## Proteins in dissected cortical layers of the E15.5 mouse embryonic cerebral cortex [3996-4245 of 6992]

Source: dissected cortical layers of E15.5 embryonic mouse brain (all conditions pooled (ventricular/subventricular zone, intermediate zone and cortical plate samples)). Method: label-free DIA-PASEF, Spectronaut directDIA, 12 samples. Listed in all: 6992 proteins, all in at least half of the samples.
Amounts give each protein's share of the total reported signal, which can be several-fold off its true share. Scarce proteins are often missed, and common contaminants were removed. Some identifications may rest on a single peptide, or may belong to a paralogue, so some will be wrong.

3996. Ccdc9 Coiled-coil domain-containing protein 9 [Q8VC31]; 22 ppm
3997. Samd4b Protein Smaug homolog 2 [G5E8A7]; 22 ppm
3998. Mycbp2 E3 ubiquitin-protein ligase MYCBP2 [Q7TPH6]; 22 ppm
3999. Spryd7 SPRY domain-containing protein 7 [Q3TFQ1]; 22 ppm
4000. Arrb2 Beta-arrestin-2 [Q91YI4]; 22 ppm
4001. Stk11 Serine/threonine-protein kinase STK11 [Q9WTK7]; 22 ppm
4002. Gng12 Guanine nucleotide-binding protein G(I)/G(S)/G(O) subunit gamma-12 [Q9DAS9]; 22 ppm
4003. Alg10b Dol-P-Glc:Glc(2)Man(9)GlcNAc(2)-PP-Dol alpha-1,2-glucosyltransferase [Q3UGP8]; 22 ppm
4004. C1qtnf4 Complement C1q tumor necrosis factor-related protein 4 [Q8R066]; 22 ppm
4005. Gpalpp1 GPALPP motifs-containing protein 1 [Q69ZC8]; 22 ppm
4006. Pex11b Peroxisomal membrane protein 11B [Q9Z210]; 22 ppm
4007. Gmeb2 Glucocorticoid modulatory element-binding protein 2 [P58929]; 22 ppm
4008. Echdc1 Ethylmalonyl-CoA decarboxylase [Q9D9V3]; 22 ppm
4009. Zw10 Centromere/kinetochore protein zw10 homolog [O54692]; 22 ppm
4010. Slc4a1 Band 3 anion transport protein [P04919]; 22 ppm
4011. Bloc1s1 Biogenesis of lysosome-related organelles complex 1 subunit 1 [O55102]; 22 ppm
4012. Cst3 Cystatin-C [P21460]; 22 ppm
4013. P4ha1 Prolyl 4-hydroxylase subunit alpha-1 [Q60715]; 22 ppm
4014. Pdzd8 PDZ domain-containing protein 8 [B9EJ80]; 22 ppm
4015. Kbtbd2 Kelch repeat and BTB domain-containing protein 2 [G3X9X1]; 22 ppm
4016. Upf3b UPF3 regulator of nonsense transcripts homolog B (yeast) [Q3ULL6]; 21 ppm
4017. Gnaz Guanine nucleotide-binding protein G(z) subunit alpha [O70443]; 21 ppm
4018. Nemf Ribosome quality control complex subunit NEMF [Q8CCP0]; 21 ppm
4019. Mrpl55 Large ribosomal subunit protein mL55 [Q9CZ83]; 21 ppm
4020. Kit Mast/stem cell growth factor receptor Kit [P05532]; 21 ppm
4021. Exosc1 Exosome complex component CSL4 [Q9DAA6]; 21 ppm
4022. Afap1 Actin filament-associated protein 1 [Q80YS6]; 21 ppm
4023. Myh14 Myosin-14 [Q6URW6]; 21 ppm
4024. Heatr6 HEAT repeat-containing protein 6 [Q6P1G0]; 21 ppm
4025. Urm1 Ubiquitin-related modifier 1 [Q9D2P4]; 21 ppm
4026. Tmem165 Putative divalent cation/proton antiporter TMEM165 [P52875]; 21 ppm
4027. Ddx41 Probable ATP-dependent RNA helicase DDX41 [Q91VN6]; 21 ppm
4028. Kdm4a Lysine-specific demethylase 4A [Q8BW72]; 21 ppm
4029. Diaph2 Protein diaphanous homolog 2 [O70566]; 21 ppm
4030. Wdr45b WD repeat domain phosphoinositide-interacting protein 3 [Q9CR39]; 21 ppm
4031. Cdk10 Cyclin-dependent kinase 10 [Q3UMM4]; 21 ppm
4032. Zbtb8os Protein archease [Q505B7]; 21 ppm
4033. Mettl3 N6-adenosine-methyltransferase subunit METTL3 [A0A0R4J041]; 21 ppm
4034. Fzd2 Frizzled-2 [Q9JIP6]; 21 ppm
4035. Eif4e2 Eukaryotic translation initiation factor 4E type 2 [Q8BMB3]; 21 ppm
4036. Zfpl1 Zinc finger protein-like 1 [Q9DB43]; 21 ppm
4037. Glcci1 Glucocorticoid-induced transcript 1 protein [Q8K3I9]; 21 ppm
4038. Zng1 Zinc-regulated GTPase metalloprotein activator 1 [Q8VEH6]; 21 ppm
4039. Faim Fas apoptotic inhibitory molecule 1 [Q9WUD8]; 21 ppm
4040. Pfkp ATP-dependent 6-phosphofructokinase, platelet type [Q9WUA3]; 21 ppm
4041. Hmg20a High mobility group protein 20A [Q9DC33]; 21 ppm
4042. Uhrf2 E3 ubiquitin-protein ligase UHRF2 [Q7TMI3]; 21 ppm
4043. Thap11 THAP domain-containing protein 11 [Q9JJD0]; 21 ppm
4044. Scrn2 Secernin-2 [Q8VCA8]; 21 ppm
4045. Slc35e1 Solute carrier family 35 member E1 [Q8CD26]; 21 ppm
4046. Gnb5 Guanine nucleotide-binding protein subunit beta-5 [P62881]; 21 ppm
4047. Ddx50 ATP-dependent RNA helicase DDX50 [Q99MJ9]; 21 ppm
4048. Vrk3 Serine/threonine-protein kinase VRK3 [Q8K3G5]; 21 ppm
4049. Crot Peroxisomal carnitine O-octanoyltransferase [Q9DC50]; 21 ppm
4050. Smyd5 Protein-lysine N-trimethyltransferase SMYD5 [Q3TYX3]; 21 ppm
4051. Mapk8ip3 C-Jun-amino-terminal kinase-interacting protein 3 [Q9ESN9]; 21 ppm
4052. Rbm38 RNA-binding protein 38 [Q62176]; 21 ppm
4053. Ltn1 E3 ubiquitin-protein ligase listerin [Q6A009]; 21 ppm
4054. Fam3c Protein FAM3C [Q91VU0]; 21 ppm
4055. Dock1 Dedicator of cytokinesis protein 1 [Q8BUR4]; 21 ppm
4056. Ctsb Cathepsin B [P10605]; 21 ppm
4057. Ubr3 E3 ubiquitin-protein ligase UBR3 [Q5U430]; 21 ppm
4058. Lmcd1 LIM and cysteine-rich domains protein 1 [Q8VEE1]; 21 ppm
4059. Lrrc8a Volume-regulated anion channel subunit LRRC8A [Q80WG5]; 21 ppm
4060. Mvk Mevalonate kinase [Q9R008]; 21 ppm
4061. Maged1 Melanoma-associated antigen D1 [Q9QYH6]; 21 ppm
4062. Ccdc117 Coiled-coil domain-containing protein 117 [Q6PB51]; 21 ppm
4063. Cpped1 Serine/threonine-protein phosphatase CPPED1 [Q8BFS6]; 21 ppm
4064. Bag4 BAG family molecular chaperone regulator 4 [Q8CI61]; 21 ppm
4065. Kif3b Kinesin-like protein KIF3B [Q61771]; 21 ppm
4066. Vps37c Vacuolar protein sorting-associated protein 37C [Q8R105]; 21 ppm
4067. Robo1 Roundabout homolog 1 [O89026]; 21 ppm
4068. Bpgm Bisphosphoglycerate mutase [P15327]; 21 ppm
4069. Med20 Mediator of RNA polymerase II transcription subunit 20 [Q9R0X0]; 21 ppm
4070. Pdp1 [Pyruvate dehydrogenase [acetyl-transferring]]-phosphatase 1, mitochondrial [Q3UV70]; 21 ppm
4071. Parg Poly(ADP-ribose) glycohydrolase [O88622]; 21 ppm
4072. Max Protein max [P28574]; 21 ppm
4073. Nkiras2 NF-kappa-B inhibitor-interacting Ras-like protein 2 [Q9CR56]; 21 ppm
4074. Rc3h1 Roquin-1 [Q4VGL6]; 21 ppm
4075. Stk39 STE20/SPS1-related proline-alanine-rich protein kinase [Q9Z1W9]; 21 ppm
4076. Ankrd28 Serine/threonine-protein phosphatase 6 regulatory ankyrin repeat subunit A [Q505D1]; 21 ppm
4077. Kcna1/Kcna3/Kcna2 Potassium voltage-gated channel subfamily A member 1 [P16388]; 21 ppm
4078. Nme3 Nucleoside diphosphate kinase 3 [Q9WV85]; 21 ppm
4079. Pald1 Paladin [A0A0R4J007]; 21 ppm
4080. Pnpla6 Patatin-like phospholipase domain-containing protein 6 [Q3TRM4]; 21 ppm
4081. Gstz1 Maleylacetoacetate isomerase [Q9WVL0]; 21 ppm
4082. Slc22a17 Solute carrier family 22 member 17 [Q9D9E0]; 21 ppm
4083. Npepl1 Probable aminopeptidase NPEPL1 [Q6NSR8]; 21 ppm
4084. Hacd2 Very-long-chain (3R)-3-hydroxyacyl-CoA dehydratase 2 [Q9D3B1]; 21 ppm
4085. Rsf1 Remodeling and spacing factor 1 [E9PWW9]; 21 ppm
4086. Atp6ap2 Renin receptor [Q9CYN9]; 21 ppm
4087. Ptdss2 Phosphatidylserine synthase 2 [Q9Z1X2]; 21 ppm
4088. Ints14 Integrator complex subunit 14 [Q8R3P6]; 21 ppm
4089. Senp7 Sentrin-specific protease 7 [Q8BUH8]; 21 ppm
4090. Sox11 Transcription factor SOX-11 [Q7M6Y2]; 21 ppm
4091. Lpgat1 Acyl-CoA:lysophosphatidylglycerol acyltransferase 1 [Q91YX5]; 21 ppm
4092. Kbtbd11 Kelch repeat and BTB domain-containing protein 11 [Q8BNW9]; 21 ppm
4093. Slc4a1ap Solute carrier family 4 (anion exchanger), member 1, adaptor protein [E9PX68]; 21 ppm
4094. Sox1 Transcription factor SOX-1 [P53783]; 21 ppm
4095. Senp6 Sentrin-specific protease 6 [Q6P7W0]; 21 ppm
4096. Pdgfra Platelet-derived growth factor receptor alpha [A0A0J9YVF3]; 21 ppm
4097. Sap30bp SAP30-binding protein [Q02614]; 21 ppm
4098. Xrn1 5'-3' exoribonuclease 1 [P97789]; 21 ppm
4099. Evi5l Ecotropic viral integration site 5-like [H3BKQ3]; 21 ppm
4100. Anapc13 Anaphase-promoting complex subunit 13 [Q8R034]; 21 ppm
4101. Slc12a2 Solute carrier family 12 member 2 [E9QM38]; 21 ppm
4102. Cygb Cytoglobin [Q9CX80]; 20 ppm
4103. Mrpl2 Large ribosomal subunit protein uL2m [Q9D773]; 20 ppm
4104. Terf2 Telomeric repeat-binding factor 2 [O35144]; 20 ppm
4105. Pop1 Processing of 1, ribonuclease P/MRP family, (S. cerevisiae) [Q8K205]; 20 ppm
4106. Gys1 Glycogen [starch] synthase, muscle [Q9Z1E4]; 20 ppm
4107. FAM120A Constitutive coactivator of PPAR-gamma-like protein 1 [Q6A0A9]; 20 ppm
4108. Aga N(4)-(beta-N-acetylglucosaminyl)-L-asparaginase [Q64191]; 20 ppm
4109. Tsc2 Tuberin [A0A2I3BPP1]; 20 ppm
4110. Sgf29 SAGA-associated factor 29 [Q9DA08]; 20 ppm
4111. Vps16 Vacuolar protein sorting-associated protein 16 homolog [G3X8X7]; 20 ppm
4112. Zeb1 Zinc finger E-box-binding homeobox 1 [Q64318]; 20 ppm
4113. Sufu Suppressor of fused homolog [Q9Z0P7]; 20 ppm
4114. Rbm12b1 RNA-binding protein 12B-A [Q80YR9]; 20 ppm
4115. Gpn1 GPN-loop GTPase 1 [Q8VCE2]; 20 ppm
4116. Mrps25 Small ribosomal subunit protein mS25 [Q9D125]; 20 ppm
4117. Sco1 Protein SCO1 homolog, mitochondrial [Q5SUC9]; 20 ppm
4118. Pomp Proteasome maturation protein [Q9CQT5]; 20 ppm
4119. Utp20 Small subunit processome component 20 homolog [Q5XG71]; 20 ppm
4120. Ablim1 Actin-binding LIM protein 1 [Q8K4G5]; 20 ppm
4121. Sh3bp4 SH3 domain-binding protein 4 [Q921I6]; 20 ppm
4122. Pet117 Protein PET117 homolog, mitochondrial [P0DJF2]; 20 ppm
4123. Eps15 Epidermal growth factor receptor substrate 15 [P42567]; 20 ppm
4124. 0610012G03Rik RIKEN cDNA 0610012G03 gene [A0A0J9YTR2]; 20 ppm
4125. Fam91a1 Protein FAM91A1 [Q3UVG3]; 20 ppm
4126. Fibp Acidic fibroblast growth factor intracellular-binding protein [Q9JI19]; 20 ppm
4127. Mrpl53 Large ribosomal subunit protein mL53 [Q9D1H8]; 20 ppm
4128. Vma12 Vacuolar ATPase assembly protein VMA12 [Q5SYH2]; 20 ppm
4129. Cdip1 Cell death-inducing p53-target protein 1 [Q9DB75]; 20 ppm
4130. Ubp1 Upstream-binding protein 1 [Q811S7]; 20 ppm
4131. Prkd3 Serine/threonine-protein kinase D3 [Q8K1Y2]; 20 ppm
4132. Mpp2 MAGUK p55 subfamily member 2 [Q9WV34]; 20 ppm
4133. Slmap Sarcolemmal membrane-associated protein [Q3URD3]; 20 ppm
4134. Ddhd1 Phospholipase DDHD1 [E9QQ38]; 20 ppm
4135. Smpd3 Sphingomyelin phosphodiesterase 3 [Q9JJY3]; 20 ppm
4136. Scly Selenocysteine lyase [Q9JLI6]; 20 ppm
4137. Usp28 Ubiquitin carboxyl-terminal hydrolase 28 [Q5I043]; 20 ppm
4138. Cuedc1 CUE domain-containing protein 1 [Q8R3V6]; 20 ppm
4139. Ccdc50 Coiled-coil domain-containing protein 50 [Q810U5]; 20 ppm
4140. Tmcc1 Transmembrane and coiled-coil domains protein 1 [Q69ZZ6]; 20 ppm
4141. Atrnl1 Attractin-like protein 1 [Q6A051]; 20 ppm
4142. Ppp2r5b Serine/threonine-protein phosphatase 2A 56 kDa regulatory subunit beta isoform [Q6PD28]; 20 ppm
4143. Agap1 Arf-GAP with GTPase, ANK repeat and PH domain-containing protein 1 [Q8BXK8]; 20 ppm
4144. Pde10a cAMP and cAMP-inhibited cGMP 3',5'-cyclic phosphodiesterase 10A [Q8CA95]; 20 ppm
4145. Prmt7 Protein arginine N-methyltransferase 7 [Q922X9]; 20 ppm
4146. Terf2ip Telomeric repeat-binding factor 2-interacting protein 1 [Q91VL8]; 20 ppm
4147. Taok3 Serine/threonine-protein kinase TAO3 [Q8BYC6]; 20 ppm
4148. Ehmt1 Histone-lysine N-methyltransferase EHMT1 [Q5DW34]; 20 ppm
4149. Eloa Elongin-A [Q8CB77]; 20 ppm
4150. Eif4ebp2 Eukaryotic translation initiation factor 4E-binding protein 2 [P70445]; 20 ppm
4151. Med10 Mediator of RNA polymerase II transcription subunit 10 [Q9CXU0]; 20 ppm
4152. Slc6a6 Sodium- and chloride-dependent taurine transporter [O35316]; 20 ppm
4153. Hspbap1 HSPB1-associated protein 1 [Q8BK58]; 20 ppm
4154. Rfc1 Replication factor C subunit 1 [P35601]; 20 ppm
4155. Senp3 Sentrin-specific protease 3 [Q9EP97]; 20 ppm
4156. Sco2 Protein SCO2 homolog, mitochondrial [Q8VCL2]; 20 ppm
4157. Kifap3 Kinesin-associated protein 3 [P70188]; 20 ppm
4158. L3mbtl3 Lethal(3)malignant brain tumor-like protein 3 [Q8BLB7]; 20 ppm
4159. Fech Ferrochelatase, mitochondrial [P22315]; 20 ppm
4160. Gpx7 Glutathione peroxidase 7 [Q99LJ6]; 20 ppm
4161. Minpp1 Multiple inositol polyphosphate phosphatase 1 [Q9Z2L6]; 20 ppm
4162. Tox3 TOX high mobility group box family member 3 [Q80W03]; 20 ppm
4163. Nrxn1 Neurexin-1 [Q9CS84]; 20 ppm
4164. Ptprg Receptor-type tyrosine-protein phosphatase gamma [Q05909]; 20 ppm
4165. Fgd4 FYVE, RhoGEF and PH domain-containing protein 4 [Q91ZT5]; 20 ppm
4166. Appl2 DCC-interacting protein 13-beta [Q8K3G9]; 20 ppm
4167. Uqcc3 Ubiquinol-cytochrome-c reductase complex assembly factor 3 [Q8K2T4]; 20 ppm
4168. Rab30 Ras-related protein Rab-30 [Q923S9]; 20 ppm
4169. Tubgcp4 Gamma-tubulin complex component [Q8BYN2]; 20 ppm
4170. Fra10ac1 Protein FRA10AC1 homolog [Q8BP78]; 20 ppm
4171. Slc4a7 Sodium bicarbonate cotransporter 3 [Q8BTY2]; 20 ppm
4172. Cnst Consortin [Q8CBC4]; 20 ppm
4173. Agl 4-alpha-glucanotransferase [F8VPN4]; 20 ppm
4174. Dph1 2-(3-amino-3-carboxypropyl)histidine synthase subunit 1 [Q5NCQ5]; 20 ppm
4175. Mtmr2 Phosphatidylinositol-3,5-bisphosphate 3-phosphatase MTMR2 [Q9Z2D1]; 20 ppm
4176. Fam210b Protein FAM210B, mitochondrial [Q9D8B6]; 20 ppm
4177. Scoc Short coiled-coil protein [Q78YZ6]; 20 ppm
4178. Pgpep1 Pyroglutamyl-peptidase 1 [Q9ESW8]; 20 ppm
4179. Camk1 Calcium/calmodulin-dependent protein kinase type 1 [Q91YS8]; 20 ppm
4180. Prkaa2 5'-AMP-activated protein kinase catalytic subunit alpha-2 [Q8BRK8]; 20 ppm
4181. Mrps7 Small ribosomal subunit protein uS7m [Q80X85]; 20 ppm
4182. Fam177a1 Protein FAM177A1 [Q8BR63]; 20 ppm
4183. Endog Endonuclease G, mitochondrial [O08600]; 20 ppm
4184. Pacc1 Proton-activated chloride channel [Q9D771]; 20 ppm
4185. Ttyh3 Protein tweety homolog 3 [Q6P5F7]; 20 ppm
4186. Rnf114 E3 ubiquitin-protein ligase RNF114 [Q9ET26]; 20 ppm
4187. Plxnd1 Plexin-D1 [Q3UH93]; 20 ppm
4188. Gins4 DNA replication complex GINS protein SLD5 [Q99LZ3]; 20 ppm
4189. Pole DNA polymerase epsilon catalytic subunit A [Q9WVF7]; 20 ppm
4190. Wdr11 WD repeat-containing protein 11 [G5E8J3]; 20 ppm
4191. Camk1d Calcium/calmodulin-dependent protein kinase type 1D [Q8BW96]; 20 ppm
4192. Dnajc10 DnaJ homolog subfamily C member 10 [Q9DC23]; 20 ppm
4193. Cacnb1 Calcium channel voltage-dependent subunit beta 1 [A2A543]; 20 ppm
4194. Rab3gap2 Rab3 GTPase-activating protein non-catalytic subunit [A0A0A6YWM5]; 20 ppm
4195. Klhdc2 Kelch domain-containing protein 2 [Q4G5Y1]; 20 ppm
4196. Lclat1 Lysocardiolipin acyltransferase 1 [Q3UN02]; 20 ppm
4197. Gltp Glycolipid transfer protein [Q9JL62]; 20 ppm
4198. Raph1 Ras association (RalGDS/AF-6) and pleckstrin homology domains 1 [F2Z3U3]; 20 ppm
4199. Cog7 Conserved oligomeric Golgi complex subunit 7 [Q3UM29]; 20 ppm
4200. Rnf25 E3 ubiquitin-protein ligase RNF25 [Q9QZR0]; 20 ppm
4201. Grb10 Growth factor receptor-bound protein 10 [Q60760]; 20 ppm
4202. Atcay Caytaxin [Q8BHE3]; 20 ppm
4203. Ube2j1 Ubiquitin-conjugating enzyme E2 J1 [Q9JJZ4]; 20 ppm
4204. Commd5 COMM domain-containing protein 5 [Q8R395]; 20 ppm
4205. Ubap1 Ubiquitin-associated protein 1 [Q8BH48]; 20 ppm
4206. Pithd1 PITH domain-containing protein 1 [Q8BWR2]; 20 ppm
4207. Lyrm4 LYR motif-containing protein 4 [Q8K215]; 20 ppm
4208. Q9D9H8 Mitochondrial protein C2orf69 homolog; 20 ppm
4209. Odr4 Protein odr-4 homolog [Q4PJX1]; 19 ppm
4210. Elfn2 Protein phosphatase 1 regulatory subunit 29 [Q68FM6]; 19 ppm
4211. Dhx40 Probable ATP-dependent RNA helicase DHX40 [Q6PE54]; 19 ppm
4212. Tmtc3 Protein O-mannosyl-transferase TMTC3 [Q8BRH0]; 19 ppm
4213. Cyp20a1 Cytochrome P450 20A1 [Q8BKE6]; 19 ppm
4214. Fam133b Protein FAM133B [Q9CVI2]; 19 ppm
4215. Smpd1 Sphingomyelin phosphodiesterase [Q04519]; 19 ppm
4216. Mief1 Mitochondrial dynamics protein MID51 [Q8BGV8]; 19 ppm
4217. Utp3 Something about silencing protein 10 [Q9JI13]; 19 ppm
4218. Sdhd Succinate dehydrogenase [ubiquinone] cytochrome b small subunit, mitochondrial [Q9CXV1]; 19 ppm
4219. Apoa4 Apolipoprotein A-IV [P06728]; 19 ppm
4220. Agpat4 1-acyl-sn-glycerol-3-phosphate acyltransferase delta [Q8K4X7]; 19 ppm
4221. Sema4c Semaphorin-4C [Q64151]; 19 ppm
4222. Kifc5b Kinesin-like protein [E9PUA5]; 19 ppm
4223. Dab1 Disabled homolog 1 [P97318]; 19 ppm
4224. Ppil3 Peptidyl-prolyl cis-trans isomerase-like 3 [Q9D6L8]; 19 ppm
4225. Rgs6 Regulator of G-protein signaling 6 [Q9Z2H2]; 19 ppm
4226. Eif2d Eukaryotic translation initiation factor 2D [Q61211]; 19 ppm
4227. Mthfd2l Bifunctional methylenetetrahydrofolate dehydrogenase/cyclohydrolase 2, mitochondrial [D3YZG8]; 19 ppm
4228. Ddx56 Probable ATP-dependent RNA helicase DDX56 [Q9D0R4]; 19 ppm
4229. Rere Arginine-glutamic acid dipeptide repeats protein [Q80TZ9]; 19 ppm
4230. Cdk5rap3 CDK5 regulatory subunit-associated protein 3 [Q99LM2]; 19 ppm
4231. Vps26c Vacuolar protein sorting-associated protein 26C [O35075]; 19 ppm
4232. Crlf3 Cytokine receptor-like factor 3 [Q9Z2L7]; 19 ppm
4233. Rnf123 E3 ubiquitin-protein ligase RNF123 [Q5XPI3]; 19 ppm
4234. Gpr107 Protein GPR107 [Q8BUV8]; 19 ppm
4235. Rab3b Ras-related protein Rab-3B [Q9CZT8]; 19 ppm
4236. Tk2 Thymidine kinase 2, mitochondrial [Q9R088]; 19 ppm
4237. Swap70 Switch-associated protein 70 [Q6A028]; 19 ppm
4238. Jup Junction plakoglobin [Q02257]; 19 ppm
4239. Zfand6 AN1-type zinc finger protein 6 [Q9DCH6]; 19 ppm
4240. Ttc9c Tetratricopeptide repeat protein 9C [Q810A3]; 19 ppm
4241. Clptm1l Lipid scramblase CLPTM1L [Q8BXA5]; 19 ppm
4242. Nde1 Nuclear distribution protein nudE homolog 1 [Q9CZA6]; 19 ppm
4243. Caskin1 Caskin-1 [Q6P9K8]; 19 ppm
4244. Tbc1d15 TBC1 domain family member 15 [Q9CXF4]; 19 ppm
4245. Ptgr1 Prostaglandin reductase 1 [Q91YR9]; 19 ppm